## Pseudomonas aeruginosa tse3, Peptidoglycan muramidase Tse3

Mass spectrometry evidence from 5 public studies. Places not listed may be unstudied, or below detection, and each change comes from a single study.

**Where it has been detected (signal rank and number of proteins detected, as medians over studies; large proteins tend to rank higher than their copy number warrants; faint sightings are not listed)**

• cultured cells (Pseudomonas aeruginosa with Pseudomonas phage phiKZ) — rank 2000 of 3300 (1 study)
• cultured cells (Pseudomonas aeruginosa with Pseudomonas phage WCHPA-P1) — rank 2100 of 3400 (1 study)
• cultured cells — rank 2500 of 3800 (3 studies, 1600 to 2600)

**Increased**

• carbenicillin (4 h) vs untreated 4 h control, in Pseudomonas aeruginosa clinical isolate LESB58 grown in cation-adjusted Mueller-Hinton broth: 16× (n=4)
• piperacillin (4 h) vs untreated 4 h control, in Pseudomonas aeruginosa clinical isolate LESB58 grown in cation-adjusted Mueller-Hinton broth: 2.4× (n=4)

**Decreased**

• 10 µM D3 vs DMSO, in Pseudomonas aeruginosa PAO1 cells: 1.6× (n=4)